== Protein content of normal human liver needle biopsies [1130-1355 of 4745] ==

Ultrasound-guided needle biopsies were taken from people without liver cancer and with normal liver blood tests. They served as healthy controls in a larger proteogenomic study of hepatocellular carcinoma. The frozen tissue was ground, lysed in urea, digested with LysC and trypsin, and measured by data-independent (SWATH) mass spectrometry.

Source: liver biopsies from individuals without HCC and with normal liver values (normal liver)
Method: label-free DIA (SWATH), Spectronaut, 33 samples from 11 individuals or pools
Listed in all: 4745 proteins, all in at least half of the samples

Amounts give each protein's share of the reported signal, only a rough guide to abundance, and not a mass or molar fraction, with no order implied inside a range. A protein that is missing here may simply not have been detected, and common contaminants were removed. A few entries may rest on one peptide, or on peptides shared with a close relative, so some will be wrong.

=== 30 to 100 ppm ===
A1CF, APOBEC1 complementation factor [Q9NQ94]
ABHD10, Palmitoyl-protein thioesterase ABHD10, mitochondrial [Q9NUJ1]
ACIN1, Apoptotic chromatin condensation inducer in the nucleus [Q9UKV3]
ACSF2, Medium-chain acyl-CoA ligase ACSF2, mitochondrial [Q96CM8]
ACSM5, Acyl-coenzyme A synthetase ACSM5, mitochondrial [Q6NUN0]
ACSS2, Acetyl-coenzyme A synthetase, cytoplasmic [Q9NR19]
ACSS3, Acyl-CoA synthetase short-chain family member 3, mitochondrial [Q9H6R3]
AHCYL1, S-adenosylhomocysteine hydrolase-like protein 1 [O43865]
AHSG, Alpha-2-HS-glycoprotein [P02765]
AK1, Adenylate kinase isoenzyme 1 [P00568]
AKR1B15, Aldo-keto reductase family 1 member B15 [C9JRZ8]
AMACR, Alpha-methylacyl-CoA racemase [Q9UHK6]
ANP32B, Acidic leucine-rich nuclear phosphoprotein 32 family member B [Q92688]
AP2A1, AP-2 complex subunit alpha-1 [O95782]
APOL2, Apolipoprotein L2 [Q9BQE5]
ARF6, ADP-ribosylation factor 6 [P62330]
ARMC5, Armadillo repeat-containing protein 5 [Q96C12]
ARPC5, Actin-related protein 2/3 complex subunit 5 [O15511]
ATIC, Bifunctional purine biosynthesis protein ATIC [P31939]
ATP5MJ, ATP synthase F(0) complex subunit j, mitochondrial [P56378]
AZGP1, Zinc-alpha-2-glycoprotein [P25311]
BCKDHB, 2-oxoisovalerate dehydrogenase subunit beta, mitochondrial [P21953]
BGN, Biglycan [P21810]
BID, BH3-interacting domain death agonist [P55957]
CALU, Calumenin [O43852]
CAPZA2, F-actin-capping protein subunit alpha-2 [P47755]
CAST, Calpastatin [P20810]
CAVIN2, Caveolae-associated protein 2 [O95810]
CCS, Copper chaperone for superoxide dismutase [O14618]
CD14, Monocyte differentiation antigen CD14 [P08571]
CD163, Scavenger receptor cysteine-rich type 1 protein M130 [Q86VB7]
CD2BP2, CD2 antigen cytoplasmic tail-binding protein 2 [O95400]
CD99, CD99 antigen [P14209]
CDC37, Hsp90 co-chaperone Cdc37 [Q16543]
CDC42BPG, Serine/threonine-protein kinase MRCK gamma [Q6DT37]
CEP135, Centrosomal protein of 135 kDa [Q66GS9]
CFH, Complement factor H [P08603]
CHCHD2, Coiled-coil-helix-coiled-coil-helix domain-containing protein 2 [Q9Y6H1]
CHCHD3, MICOS complex subunit MIC19 [Q9NX63]
CHMP5, Charged multivesicular body protein 5 [Q9NZZ3]
CHUK, Inhibitor of nuclear factor kappa-B kinase subunit alpha [O15111]
CLIC4, Chloride intracellular channel protein 4 [Q9Y696]
CMAS, N-acylneuraminate cytidylyltransferase [Q8NFW8]
CNBP, CCHC-type zinc finger nucleic acid binding protein [P62633]
COL14A1, Collagen alpha-1(XIV) chain [Q05707]
COPG2, Coatomer subunit gamma-2 [Q9UBF2]
COQ9, Ubiquinone biosynthesis protein COQ9, mitochondrial [O75208]
CORO1A, Coronin-1A [P31146]
CTSL, Procathepsin L [P07711]
CYB5R1, NADH-cytochrome b5 reductase 1 [Q9UHQ9]
CYP2C19, Cytochrome P450 2C19 [P33261]
CYP4F11, Cytochrome P450 4F11 [Q9HBI6]
CYP4V2, Cytochrome P450 4V2 [Q6ZWL3]
DARS1, Aspartate--tRNA ligase, cytoplasmic [P14868]
DDAH2, Putative hydrolase DDAH2 [O95865]
DHRS7, Dehydrogenase/reductase SDR family member 7 [Q9Y394]
ECHDC3, Enoyl-CoA hydratase domain-containing protein 3, mitochondrial [Q96DC8]
ECSIT, Evolutionarily conserved signaling intermediate in Toll pathway, mitochondrial [Q9BQ95]
EDF1, Endothelial differentiation-related factor 1 [O60869]
EIF2S3, Eukaryotic translation initiation factor 2 subunit 3 [P41091]
EIF3C, Eukaryotic translation initiation factor 3 subunit C [Q99613]
EIF3H, Eukaryotic translation initiation factor 3 subunit H [O15372]
ELANE, Neutrophil elastase [P08246]
EPRS1, Bifunctional glutamate/proline--tRNA ligase [P07814]
ERCC6, DNA excision repair protein ERCC-6 [Q03468]
FAM120A, Constitutive coactivator of PPAR-gamma-like protein 1 [Q9NZB2]
FBXO45, F-box/SPRY domain-containing protein 1 [P0C2W1]
FDXR, NADPH:adrenodoxin oxidoreductase, mitochondrial [P22570]
FERMT2, Fermitin family homolog 2 [Q96AC1]
FKBP1A, Peptidyl-prolyl cis-trans isomerase FKBP1A [P62942]
FKBP4, Peptidyl-prolyl cis-trans isomerase FKBP4 [Q02790]
FTH1, Ferritin heavy chain [P02794]
FUBP1, Far upstream element-binding protein 1 [Q96AE4]
FUCA1, Tissue alpha-L-fucosidase [P04066]
GCSH, Glycine cleavage system H protein, mitochondrial [P23434]
GGH, Gamma-glutamyl hydrolase [Q92820]
GMPPA, Mannose-1-phosphate guanylyltransferase regulatory subunit alpha [Q96IJ6]
GNB3, Guanine nucleotide-binding protein G(I)/G(S)/G(T) subunit beta-3 [P16520]
GON4L, GON-4-like protein [Q3T8J9]
GPATCH4, G patch domain-containing protein 4 [Q5T3I0]
GPHN, Gephyrin [Q9NQX3]
GRPEL1, GrpE protein homolog 1, mitochondrial [Q9HAV7]
GSN, Gelsolin [P06396]
GSTP1, Glutathione S-transferase P [P09211]
GYS1, Glycogen [starch] synthase, muscle [P13807]
H2AC20/H2AC18, Histone H2A type 2-C [Q16777]
H2AZ1/H2AZ2, Histone H2A.Z [P0C0S5]
H6PD, GDH/6PGL endoplasmic bifunctional protein [O95479]
HAL, Histidine ammonia-lyase [P42357]
HEBP2, Heme-binding protein 2 [Q9Y5Z4]
HLA-F, HLA class I histocompatibility antigen, alpha chain F [P30511]
HLA-G, HLA class I histocompatibility antigen, alpha chain G [P17693]
HNRNPAB, Heterogeneous nuclear ribonucleoprotein A/B [Q99729]
HNRNPUL2, Heterogeneous nuclear ribonucleoprotein U-like protein 2 [Q1KMD3]
HSPG2, Basement membrane-specific heparan sulfate proteoglycan core protein [P98160]
IARS2, Isoleucine--tRNA ligase, mitochondrial [Q9NSE4]
IGKV3-20, Immunoglobulin kappa variable 3-20 [P01619]
ILK, Scaffold protein ILK [Q13418]
ILVBL, 2-hydroxyacyl-CoA lyase 2 [A1L0T0]
KHDRBS1, KH domain-containing, RNA-binding, signal transduction-associated protein 1 [Q07666]
KHSRP, Far upstream element-binding protein 2 [Q92945]
KMO, Kynurenine 3-monooxygenase [O15229]
KMT2A, Histone-lysine N-methyltransferase 2A [Q03164]
LACTB2, Endoribonuclease LACTB2 [Q53H82]
LAMP2, Lysosome-associated membrane glycoprotein 2 [P13473]
LDHB, L-lactate dehydrogenase B chain [P07195]
LRRC47, Leucine-rich repeat-containing protein 47 [Q8N1G4]
LUM, Lumican [P51884]
MACROH2A1, Core histone macro-H2A.1 [O75367]
MAN1C1, Mannosyl-oligosaccharide 1,2-alpha-mannosidase IC [Q9NR34]
MANF, Mesencephalic astrocyte-derived neurotrophic factor [P55145]
MATR3, Matrin-3 [P43243]
MCEE, Methylmalonyl-CoA epimerase, mitochondrial [Q96PE7]
ME3, NADP-dependent malic enzyme, mitochondrial [Q16798]
MGME1, Mitochondrial genome maintenance exonuclease 1 [Q9BQP7]
MGST3, Glutathione S-transferase 3, mitochondrial [O14880]
MLYCD, Malonyl-CoA decarboxylase, mitochondrial [O95822]
MPC2, Mitochondrial pyruvate carrier 2 [O95563]
MSRA, Mitochondrial peptide methionine sulfoxide reductase [Q9UJ68]
MTCH1, Mitochondrial carrier homolog 1 [Q9NZJ7]
MTHFS, 5-formyltetrahydrofolate cyclo-ligase [P49914]
MTPN, Myotrophin [P58546]
NACA2, Nascent polypeptide-associated complex subunit alpha-2 [Q9H009]
NAGK, N-acetyl-D-glucosamine kinase [Q9UJ70]
NBAS, NBAS subunit of NRZ tethering complex [A2RRP1]
NDUFA12, NADH dehydrogenase [ubiquinone] 1 alpha subcomplex subunit 12 [Q9UI09]
NDUFA7, NADH dehydrogenase [ubiquinone] 1 alpha subcomplex subunit 7 [O95182]
NDUFA9, NADH dehydrogenase [ubiquinone] 1 alpha subcomplex subunit 9, mitochondrial [Q16795]
NDUFB3, NADH dehydrogenase [ubiquinone] 1 beta subcomplex subunit 3 [O43676]
NDUFB4, NADH dehydrogenase [ubiquinone] 1 beta subcomplex subunit 4 [O95168]
NDUFS8, NADH dehydrogenase [ubiquinone] iron-sulfur protein 8, mitochondrial [O00217]
NHERF2, Na(+)/H(+) exchange regulatory cofactor NHE-RF2 [Q15599]
NRAS, GTPase NRas [P01111]
NSFL1C, NSFL1 cofactor p47 [Q9UNZ2]
NUTF2, Nuclear transport factor 2 [P61970]
OCIAD1, OCIA domain-containing protein 1 [Q9NX40]
OPLAH, 5-oxoprolinase [O14841]
PA2G4, Proliferation-associated protein 2G4 [Q9UQ80]
PCYOX1, Prenylcysteine oxidase 1 [Q9UHG3]
PDZK1, Na(+)/H(+) exchange regulatory cofactor NHE-RF3 [Q5T2W1]
PGM3, Phosphoacetylglucosamine mutase [O95394]
PHYHD1, Phytanoyl-CoA dioxygenase domain-containing protein 1 [Q5SRE7]
PI4KA, Phosphatidylinositol 4-kinase alpha [P42356]
PKN2, Serine/threonine-protein kinase N2 [Q16513]
PLS3, Plastin-3 [P13797]
PMPCB, Mitochondrial-processing peptidase subunit beta [O75439]
PMVK, Phosphomevalonate kinase [Q15126]
POLE4, DNA polymerase epsilon subunit 4 [Q9NR33]
PPA1, Inorganic pyrophosphatase [Q15181]
PPA2, Inorganic pyrophosphatase 2, mitochondrial [Q9H2U2]
PPP2CA, Serine/threonine-protein phosphatase 2A catalytic subunit alpha isoform [P67775]
PRKAR2A, cAMP-dependent protein kinase type II-alpha regulatory subunit [P13861]
PSMC3, 26S proteasome regulatory subunit 6A [P17980]
PSMC5, 26S proteasome regulatory subunit 8 [P62195]
PSMC6, 26S proteasome regulatory subunit 10B [P62333]
PSMD11, 26S proteasome non-ATPase regulatory subunit 11 [O00231]
PSMD13, 26S proteasome non-ATPase regulatory subunit 13 [Q9UNM6]
PSMD3, 26S proteasome non-ATPase regulatory subunit 3 [O43242]
PSMD4, 26S proteasome non-ATPase regulatory subunit 4 [P55036]
PTGR2, Prostaglandin reductase 2 [Q8N8N7]
PURA, Transcriptional activator protein Pur-alpha [Q00577]
Q13748
RAB1A, Ras-related protein Rab-1A [P62820]
RABL3, Rab-like protein 3 [Q5HYI8]
RANBP1, Ran-specific GTPase-activating protein [P43487]
RBP5, Retinol-binding protein 5 [P82980]
RPL18, Large ribosomal subunit protein eL18 [Q07020]
RPS6, Small ribosomal subunit protein eS6 [P62753]
RTN1, Reticulon-1 [Q16799]
RTN3, Reticulon-3 [O95197]
S100A8, Protein S100-A8 [P05109]
SAMHD1, Deoxynucleoside triphosphate triphosphohydrolase SAMHD1 [Q9Y3Z3]
SAR1A, Small COPII coat GTPase SAR1A [Q9NR31]
SCO1, Protein SCO1 homolog, mitochondrial [O75880]
SDC1, Syndecan-1 [P18827]
SDSL, Serine dehydratase-like [Q96GA7]
SEC24B, Protein transport protein Sec24B [O95487]
SEC24C, Protein transport protein Sec24C [P53992]
SEPTIN9, Septin-9 [Q9UHD8]
SERBP1, SERPINE1 mRNA-binding protein 1 [Q8NC51]
SERPINB1, Leukocyte elastase inhibitor [P30740]
SFPQ, Splicing factor, proline- and glutamine-rich [P23246]
SFXN2, Sideroflexin-2 [Q96NB2]
SFXN3, Sideroflexin-3 [Q9BWM7]
SH3BGRL2, SH3 domain-binding glutamic acid-rich-like protein 2 [Q9UJC5]
SIRT5, NAD-dependent protein deacylase sirtuin-5, mitochondrial [Q9NXA8]
SKP1, S-phase kinase-associated protein 1 [P63208]
SLC16A2, Monocarboxylate transporter 8 [P36021]
SLC25A6, ADP/ATP translocase 3 [P12236]
SLC37A4, Glucose-6-phosphate exchanger SLC37A4 [O43826]
SLC8A3, Sodium/calcium exchanger 3 [P57103]
SMIM20, Small integral membrane protein 20 [Q8N5G0]
SNRPD2, Small nuclear ribonucleoprotein Sm D2 [P62316]
SNRPE, Small nuclear ribonucleoprotein E [P62304]
SNRPGP15/SNRPG, Putative small nuclear ribonucleoprotein G-like protein 15 [A8MWD9]
SNU13, NHP2-like protein 1 [P55769]
SPCS2, Signal peptidase complex subunit 2 [Q15005]
SRI, Sorcin [P30626]
SRP14, Signal recognition particle 14 kDa protein [P37108]
SRPRA, Signal recognition particle receptor subunit alpha [P08240]
SSR4, Translocon-associated protein subunit delta [P51571]
SSX2IP, Afadin- and alpha-actinin-binding protein [Q9Y2D8]
STEAP3, Metalloreductase STEAP3 [Q658P3]
STIP1, Stress-induced-phosphoprotein 1 [P31948]
STRBP, Spermatid perinuclear RNA-binding protein [Q96SI9]
SUCLA2, Succinate--CoA ligase [ADP-forming] subunit beta, mitochondrial [Q9P2R7]
TGFBI, Transforming growth factor-beta-induced protein ig-h3 [Q15582]
TIMM8B, Mitochondrial import inner membrane translocase subunit Tim8 B [Q9Y5J9]
TMBIM6, Bax inhibitor 1 [P55061]
TMED10, Transmembrane emp24 domain-containing protein 10 [P49755]
TMEM198, Transmembrane protein 198 [Q66K66]
TMPO, Lamina-associated polypeptide 2, isoform alpha [P42166]
TPMT, Thiopurine S-methyltransferase [P51580]
TUBB6, Tubulin beta-6 chain [Q9BUF5]
TXNDC17, Thioredoxin domain-containing protein 17 [Q9BRA2]
U2SURP, U2 snRNP-associated SURP motif-containing protein [O15042]
UAP1, UDP-N-acetylhexosamine pyrophosphorylase [Q16222]
UBE2V1, Ubiquitin-conjugating enzyme E2 variant 1 [Q13404]
UBXN4, UBX domain-containing protein 4 [Q92575]
UGGT1, UDP-glucose:glycoprotein glucosyltransferase 1 [Q9NYU2]
UGT1A7, UDP-glucuronosyltransferase 1A7 [Q9HAW7]
USP14, Ubiquitin carboxyl-terminal hydrolase 14 [P54578]
VTN, Vitronectin [P04004]
XYLB, Xylulose kinase [O75191]
YWHAQ, 14-3-3 protein theta [P27348]
ZEB1, Zinc finger E-box-binding homeobox 1 [P37275]